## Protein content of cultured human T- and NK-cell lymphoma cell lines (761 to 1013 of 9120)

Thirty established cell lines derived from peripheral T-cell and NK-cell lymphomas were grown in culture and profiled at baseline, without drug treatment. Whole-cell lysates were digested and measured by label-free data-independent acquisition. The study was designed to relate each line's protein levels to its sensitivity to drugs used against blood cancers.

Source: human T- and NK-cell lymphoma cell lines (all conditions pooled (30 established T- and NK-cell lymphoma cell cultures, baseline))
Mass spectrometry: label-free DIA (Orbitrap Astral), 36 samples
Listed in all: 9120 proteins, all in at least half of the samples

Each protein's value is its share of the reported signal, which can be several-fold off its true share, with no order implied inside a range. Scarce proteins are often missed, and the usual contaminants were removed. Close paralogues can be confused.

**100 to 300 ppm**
Gene name	Name
ABHD10	Palmitoyl-protein thioesterase ABHD10, mitochondrial
ACTR3B	Actin-related protein 3B
ADK	Adenosine kinase
ADRM1	Proteasomal ubiquitin receptor ADRM1
AIMP2	Aminoacyl tRNA synthase complex-interacting multifunctional protein 2
AK3	GTP:AMP phosphotransferase AK3, mitochondrial
AKR1A1	Aldo-keto reductase family 1 member A1
ALDH1B1	Aldehyde dehydrogenase X, mitochondrial
ALDH9A1	4-trimethylaminobutyraldehyde dehydrogenase
ANKS1B	Ankyrin repeat and sterile alpha motif domain-containing protein 1B
ANXA2	Annexin A2
AP1G1	AP-1 complex subunit gamma-1
AP2A1	AP-2 complex subunit alpha-1
AP3B1	AP-3 complex subunit beta-1
ARHGDIB	Rho GDP-dissociation inhibitor 2
ARL3	ADP-ribosylation factor-like protein 3
ARL6IP1	ADP-ribosylation factor-like protein 6-interacting protein 1
ASNS	Asparagine synthetase [glutamine-hydrolyzing]
ATOX1	Copper transport protein ATOX1
ATP1A1	Sodium/potassium-transporting ATPase subunit alpha-1
B2M	Beta-2-microglobulin
BAG6	Large proline-rich protein BAG6
BCCIP	BRCA2 and CDKN1A-interacting protein
CAB39	Calcium-binding protein 39
CAPN1	Calpain-1 catalytic subunit
CAPZA2	F-actin-capping protein subunit alpha-2
CARHSP1	Calcium-regulated heat-stable protein 1
CARS1	Cysteine--tRNA ligase, cytoplasmic
CBX1	Chromobox protein homolog 1
CCAR2	Cell cycle and apoptosis regulator protein 2
CCDC124	Coiled-coil domain-containing protein 124
CDC42	Cell division control protein 42 homolog
CDC5L	Cell division cycle 5-like protein
CDK11B	Cyclin-dependent kinase 11B
CDK2	Cyclin-dependent kinase 2
CDK6	Cyclin-dependent kinase 6
COPG1	Coatomer subunit gamma-1
COPS3	COP9 signalosome complex subunit 3
CORO7	Coronin-7
COTL1	Coactosin-like protein
COX17	Cytochrome c oxidase copper chaperone
CRKL	Crk-like protein
CTSD	Cathepsin D
CYRIB	CYFIP-related Rac1 interactor B
DBNL	Drebrin-like protein
DCTN2	Dynactin subunit 2
DDX19A	ATP-dependent RNA helicase DDX19A
DDX23	Probable ATP-dependent RNA helicase DDX23
DDX39A	ATP-dependent RNA helicase DDX39A
DDX42	ATP-dependent RNA helicase DDX42
DHPS	Deoxyhypusine synthase
DIABLO	Diablo IAP-binding mitochondrial protein
DLST	Dihydrolipoyllysine-residue succinyltransferase component of 2-oxoglutarate dehydrogenase complex, mitochondrial
DNAJA3	DnaJ homolog subfamily A member 3, mitochondrial
DNAJB1	DnaJ homolog subfamily B member 1
DNAJB11	DnaJ homolog subfamily B member 11
DNAJC7	DnaJ homolog subfamily C member 7
DOCK2	Dedicator of cytokinesis protein 2
DPP3	Dipeptidyl peptidase 3
DRG1	Developmentally-regulated GTP-binding protein 1
DSTN	Destrin
DYNC1I2	Cytoplasmic dynein 1 intermediate chain 2
DYNC1LI1	Cytoplasmic dynein 1 light intermediate chain 1
DYNLL1	Dynein light chain 1, cytoplasmic
EDF1	Endothelial differentiation-related factor 1
EEF1E1	Eukaryotic translation elongation factor 1 epsilon-1
EIF4G3	Eukaryotic translation initiation factor 4 gamma 3
ELAVL1	ELAV-like protein 1
ELMO1	Engulfment and cell motility protein 1
ELOC	Elongin-C
EPS15	Epidermal growth factor receptor substrate 15
ERAP1	Endoplasmic reticulum aminopeptidase 1
ESD	S-formylglutathione hydrolase
EXOSC9	Exosome complex component RRP45
FDFT1	Squalene synthase
FLII	Protein flightless-1 homolog
FNBP1	Formin-binding protein 1
FXR1	RNA-binding protein FXR1
FXR2	RNA-binding protein FXR2
GAR1	H/ACA ribonucleoprotein complex subunit 1
GATD3	Glutamine amidotransferase-like class 1 domain-containing protein 3, mitochondrial
GBE1	1,4-alpha-glucan-branching enzyme
GFUS	GDP-L-fucose synthase
GGCT	Gamma-glutamylcyclotransferase
GNB2	Guanine nucleotide-binding protein G(I)/G(S)/G(T) subunit beta-2
GNL1	Guanine nucleotide-binding protein-like 1
GORASP2	Golgi reassembly-stacking protein 2
GPS1	COP9 signalosome complex subunit 1
GPX1	Glutathione peroxidase 1
GRB2	Growth factor receptor-bound protein 2
GRHPR	Glyoxylate reductase/hydroxypyruvate reductase
GRK2	Beta-adrenergic receptor kinase 1
GSPT2	Eukaryotic peptide chain release factor GTP-binding subunit ERF3B
GSTK1	Glutathione S-transferase kappa 1
GTPBP4	GTP-binding protein 4
HCFC1	Host cell factor 1
HDAC1	Histone deacetylase 1
HDLBP	Vigilin
HIBCH	3-hydroxyisobutyryl-CoA hydrolase, mitochondrial
HK1	Hexokinase-1
HMGA1	High mobility group protein HMG-I/HMG-Y
HNRNPUL1	Heterogeneous nuclear ribonucleoprotein U-like protein 1
HSP90AB4P	Putative heat shock protein HSP 90-beta 4
HSPA14	Heat shock 70 kDa protein 14
HSPA4L	Heat shock 70 kDa protein 4L
HUWE1	E3 ubiquitin-protein ligase HUWE1
IARS2	Isoleucine--tRNA ligase, mitochondrial
IDE	Insulin-degrading enzyme
IPO4	Importin-4
JPT2	Jupiter microtubule associated homolog 2
KIF2A	Kinesin-like protein KIF2A
KLHL25	Kelch-like protein 25
KPNA4	Importin subunit alpha-3
LAMP1	Lysosome-associated membrane glycoprotein 1
LANCL1	Glutathione S-transferase LANCL1
LIG1	DNA ligase 1
LMAN1	Protein ERGIC-53
LRCH1	Leucine-rich repeat and calponin homology domain-containing protein 1
LRRC59	Leucine-rich repeat-containing protein 59
LRRFIP1	Leucine-rich repeat flightless-interacting protein 1
LSM2	U6 snRNA-associated Sm-like protein LSm2
LUC7L2	Putative RNA-binding protein Luc7-like 2
LUC7L3	Luc7-like protein 3
LYAR	Cell growth-regulating nucleolar protein
LYPLA1	Acyl-protein thioesterase 1
MAD2L1	Mitotic spindle assembly checkpoint protein MAD2A
MAP2K2	Dual specificity mitogen-activated protein kinase kinase 2
MAP4	Microtubule-associated protein 4
MAPK3	Mitogen-activated protein kinase 3
MBNL1	Muscleblind-like protein 1
MCMBP	Mini-chromosome maintenance complex-binding protein
MSH6	DNA mismatch repair protein Msh6
MT2A	Metallothionein-2
MYDGF	Myeloid-derived growth factor
NAA10	N-alpha-acetyltransferase 10
NAA50	N-alpha-acetyltransferase 50
NAE1	NEDD8-activating enzyme E1 regulatory subunit
NAT10	RNA cytidine acetyltransferase
NCBP1	Nuclear cap-binding protein subunit 1
NENF	Neudesin
NOP58	Nucleolar protein 58
NPLOC4	Nuclear protein localization protein 4 homolog
NRDC	Nardilysin
NUDCD1	NudC domain-containing protein 1
NUDCD2	NudC domain-containing protein 2
NUP62	Nuclear pore glycoprotein p62
OTUB1	Ubiquitin thioesterase OTUB1
PAIP1	Polyadenylate-binding protein-interacting protein 1
PAPSS1	Bifunctional 3'-phosphoadenosine 5'-phosphosulfate synthase 1
PDCD10	Programmed cell death protein 10
PFDN6	Prefoldin subunit 6
PGAM5	Serine/threonine-protein phosphatase PGAM5, mitochondrial
PGM1	Phosphoglucomutase-1
PGM2	Phosphopentomutase
PGP	Glycerol-3-phosphate phosphatase
PIK3AP1	Phosphoinositide 3-kinase adapter protein 1
PIN1	Peptidyl-prolyl cis-trans isomerase NIMA-interacting 1
PML	Protein PML
PMM2	Phosphomannomutase 2
PMPCA	Mitochondrial-processing peptidase subunit alpha
PPAT	Amidophosphoribosyltransferase
PPP1CC	Serine/threonine-protein phosphatase PP1-gamma catalytic subunit
PPP2CA	Serine/threonine-protein phosphatase 2A catalytic subunit alpha isoform
PPP2R2A	Serine/threonine-protein phosphatase 2A 55 kDa regulatory subunit B alpha isoform
PPP4C	Serine/threonine-protein phosphatase 4 catalytic subunit
PREP	Prolyl endopeptidase
PRKACB	cAMP-dependent protein kinase catalytic subunit beta
PRPF3	U4/U6 small nuclear ribonucleoprotein Prp3
PRPF8	Pre-mRNA-processing-splicing factor 8
PRRC2C	Protein PRRC2C
PSAP	Prosaposin
PSMB10	Proteasome subunit beta type-10
PSMB4	Proteasome subunit beta type-4
PSMB9	Proteasome subunit beta type-9
PSMD12	26S proteasome non-ATPase regulatory subunit 12
PSMD3	26S proteasome non-ATPase regulatory subunit 3
PSMD5	26S proteasome non-ATPase regulatory subunit 5
PSMD9	26S proteasome non-ATPase regulatory subunit 9
PSMG1	Proteasome assembly chaperone 1
PTMS	Parathymosin
PTPA	Serine/threonine-protein phosphatase 2A activator
PYCR1	Pyrroline-5-carboxylate reductase 1, mitochondrial
RAB1A	Ras-related protein Rab-1A
RAB2A	Ras-related protein Rab-2A
RAB5A	Ras-related protein Rab-5A
RANBP2	E3 SUMO-protein ligase RanBP2
RANBP6	Ran-binding protein 6
RAP1GDS1	Rap1 GTPase-GDP dissociation stimulator 1
RBM25	RNA-binding protein 25
RBM3	RNA-binding protein 3
RBM8A	RNA-binding protein 8A
RBX1	E3 ubiquitin-protein ligase RBX1
RFC2	Replication factor C subunit 2
RFC3	Replication factor C subunit 3
RFC4	Replication factor C subunit 4
RNF213	E3 ubiquitin-protein ligase RNF213
RNPEP	Aminopeptidase B
RO60	RNA-binding protein RO60
RPA1	Replication protein A 70 kDa DNA-binding subunit
RPA2	Replication protein A 32 kDa subunit
RPN1	Dolichyl-diphosphooligosaccharide--protein glycosyltransferase subunit 1
RTRAF	RNA transcription, translation and transport factor protein
SAE1	SUMO-activating enzyme subunit 1
SARNP	SAP domain-containing ribonucleoprotein
SART1	U4/U6.U5 tri-snRNP-associated protein 1
SART3	Spliceosome associated factor 3, U4/U6 recycling protein
SEC13	Protein SEC13 homolog
SEC23B	Protein transport protein Sec23B
SEC24C	Protein transport protein Sec24C
SERPINB1	Leukocyte elastase inhibitor
SF3B6	Splicing factor 3B subunit 6
SMC1A	Structural maintenance of chromosomes protein 1A
SNRNP200	U5 small nuclear ribonucleoprotein 200 kDa helicase
SNRPC	U1 small nuclear ribonucleoprotein C
SRP72	Signal recognition particle subunit SRP72
SRP9	Signal recognition particle 9 kDa protein
SRPK1	SRSF protein kinase 1
SRRM1	Serine/arginine repetitive matrix protein 1
SSRP1	FACT complex subunit SSRP1
SUMO1	Small ubiquitin-related modifier 1
TBC1D15	TBC1 domain family member 15
TBL1XR1	F-box-like/WD repeat-containing protein TBL1XR1
TFG	Protein TFG
TIMM44	Mitochondrial import inner membrane translocase subunit TIM44
TIPRL	TIP41-like protein
TMPO	Lamina-associated polypeptide 2, isoform alpha
TOMM34	Mitochondrial import receptor subunit TOM34
TRA2B	Transformer-2 protein homolog beta
TRAPPC3	Trafficking protein particle complex subunit 3
TRMT10C	tRNA methyltransferase 10 homolog C
TTLL12	Tubulin--tyrosine ligase-like protein 12
TUBG1	Tubulin gamma-1 chain
TXLNA	Alpha-taxilin
UAP1	UDP-N-acetylhexosamine pyrophosphorylase
UBA3	NEDD8-activating enzyme E1 catalytic subunit
UBA6	Ubiquitin-like modifier-activating enzyme 6
UBAP2L	Ubiquitin-associated protein 2-like
UBE2L6	Ubiquitin/ISG15-conjugating enzyme E2 L6
UBXN1	UBX domain-containing protein 1
UCHL3	Ubiquitin carboxyl-terminal hydrolase isozyme L3
UFC1	Ubiquitin-fold modifier-conjugating enzyme 1
UMPS	Uridine 5'-monophosphate synthase
USO1	General vesicular transport factor p115
USP10	Ubiquitin carboxyl-terminal hydrolase 10
USP7	Ubiquitin carboxyl-terminal hydrolase 7
VPS26A	Vacuolar protein sorting-associated protein 26A
WBP11	WW domain-binding protein 11
WDR77	Methylosome protein WDR77
XAB2	Pre-mRNA-splicing factor SYF1
XPO7	Exportin-7
ZC3H15	Zinc finger CCCH domain-containing protein 15
ZC3HAV1	Zinc finger CCCH-type antiviral protein 1
ZPR1	Zinc finger protein ZPR1